**Chlorocebus sabaeus A0A0D9QZK8 – K Homology domain-containing protein**

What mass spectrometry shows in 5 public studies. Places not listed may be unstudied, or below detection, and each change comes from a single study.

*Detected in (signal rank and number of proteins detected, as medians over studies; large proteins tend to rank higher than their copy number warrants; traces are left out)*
COS-7 cells: #73 of 7900 (1 study)
Vero E6 cells: #940 of 5100 (2 studies, 640 to 1200)
Vero E6 cells (Chlorocebus sabaeus with Severe acute respiratory syndrome coronavirus 2): #880 of 4300 (4 studies, 590 to 1200)